# Slc18b1 MFS-type transporter SLC18B1 in Mus musculus

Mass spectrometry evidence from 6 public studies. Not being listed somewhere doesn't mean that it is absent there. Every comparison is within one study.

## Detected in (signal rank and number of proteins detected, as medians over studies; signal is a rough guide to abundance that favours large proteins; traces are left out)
microglia | #4900 of 8500 (2 studies, 4300 to 5400)
visceral adipose tissue | #6100 of 8700 (1 study)

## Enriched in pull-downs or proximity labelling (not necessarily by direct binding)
anti-HA pull-downs from immortalized mouse embryonic fibroblasts | LysoTag lysosome IP vs mock IP, wild-type VPS35 | 42x (n=6)
anti-HA pull-downs from immortalized mouse embryonic fibroblasts | LysoTag lysosome IP vs mock IP, VPS35 D620N | 29x (n=6)
anti-HA pull-downs from homozygous VPS35 D620N knock-in mouse embryonic fibroblasts | LysoTag lysosome IP vs mock IP | quantified only in DMSO lysosome IP (n=6)
biotinylated proteins captured from hippocampal CA1 pyramidal neurons of mice | PSD95 intrabody-TurboID vs control TurboID, AppNL-G-F mice, 6 months | quantified only in APP 6m PSD95 (n=4)

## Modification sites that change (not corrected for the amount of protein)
S444 phosphorylation (D3Z5L6): mouse 3T3-L1 adipocytes differentiated in culture | chronic insulin vs untreated, both insulin-stimulated | 1.6x lower (n=4)